## HNRNPU, Heterogeneous nuclear ribonucleoprotein U in Sus scrofa [A0A286ZP67]

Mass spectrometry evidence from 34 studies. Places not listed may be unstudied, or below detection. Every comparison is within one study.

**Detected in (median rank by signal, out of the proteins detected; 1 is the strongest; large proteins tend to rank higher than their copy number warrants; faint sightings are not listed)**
- peripheral blood mononuclear cells; no. 20 of 2800 (1 study)
- granulosa cells; no. 26 of 3700 (2 studies, 12 to 39)
- pancreatic ductal organoids; no. 83 of 8300 (1 study)
- proximal colon; no. 100 of 3500 (1 study)
- duodenum; no. 100 of 3500 (1 study)
- ileum; no. 110 of 3300 (1 study)
- distal colon; no. 110 of 3200 (1 study)
- cecum; no. 120 of 3500 (1 study)
- pancreas; no. 190 of 6500 (2 studies, 140 to 240)
- jejunum; no. 140 of 3500 (1 study)
- jejunum (Sus scrofa domesticus with Porcine epidemic diarrhea virus); no. 88 of 1300 (1 study)
- endometrium; no. 200 of 5100 (1 study)
- lung; no. 230 of 6100 (1 study)
- jejunum; no. 100 of 1300 (1 study)
- lung; no. 220 of 4600 (1 study)
- left atrium; no. 250 of 5200 (1 study)
- breast; no. 160 of 2200 (1 study)
- right atrium; no. 260 of 5200 (1 study)
- anterior pituitary cells; no. 300 of 6400 (1 study)
- right ventricle; no. 290 of 5000 (1 study)
- longissimus dorsi muscle; no. 310 of 5100 (1 study)
- left ventricle; no. 310 of 5000 (1 study)
- liver; no. 270 of 3700 (2 studies, 170 to 360)
- glomerulus; no. 170 of 1400 (1 study)
- bladder urothelium; no. 110 of 490 (1 study)
- kidney; no. 300 of 3300 (1 study)
- small intestine submucosa; no. 230 of 1300 (1 study)
- artery; no. 320 of 2100 (1 study)
- pituitary gland; no. 590 of 6400 (1 study)
- caudate nucleus; no. 540 of 5100 (1 study)
- cerebral cortex; no. 520 of 4600 (1 study)
- stomach pylorus; no. 490 of 3000 (1 study)
- articular cartilage; no. 220 of 520 (1 study)
- heart; no. 470 of 2400 (1 study)
- stomach fundus; no. 560 of 2400 (1 study)
- vocal fold; no. 460 of 1600 (1 study)
- heart left ventricle; no. 730 of 3500 (1 study)
- oocytes; no. 540 of 1700 (1 study)
- heart; no. 500 of 1400 (1 study)
- skeletal muscle; no. 890 of 3000 (1 study)
- IPEC-J2 cells; no. 1200 of 2000 (1 study)
- IPEC-J2 cells (Sus scrofa with Salmonella enterica); no. 1400 of 2100 (1 study)

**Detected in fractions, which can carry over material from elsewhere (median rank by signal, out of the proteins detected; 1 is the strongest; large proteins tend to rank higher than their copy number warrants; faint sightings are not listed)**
- artery, decellularized extracellular matrix; no. 160 of 2400 (1 study)
- kidney, cytosol; no. 150 of 1600 (1 study)
- stomach, decellularized extracellular matrix; no. 140 of 660 (1 study)
- small intestine, decellularized extracellular matrix; no. 160 of 730 (1 study)
- breast, decellularized extracellular matrix; no. 240 of 1300 (1 study)
- liver, cytosol; no. 270 of 1300 (1 study)
- liver, microsomes; no. 370 of 1600 (1 study)
- liver, microsomes; no. 400 of 1800 (1 study)
- gastric parietal cells, tubulovesicles; no. 680 of 2400 (1 study)

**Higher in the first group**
- skeletal muscle (tibialis cranialis) of 3.5-month-old pigs; Duchenne muscular dystrophy model (DMD exon 52 deletion) vs wild type: 1.7× (n=3)

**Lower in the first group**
- longissimus dorsi muscle of large-body Lijiang pigs; 6 months vs 0 months old, large-body Lijiang pigs: 3× (n=3)
- longissimus dorsi muscle of small-body Lijiang pigs; 6 months vs 0 months old, small-body Lijiang pigs: 2× (n=3)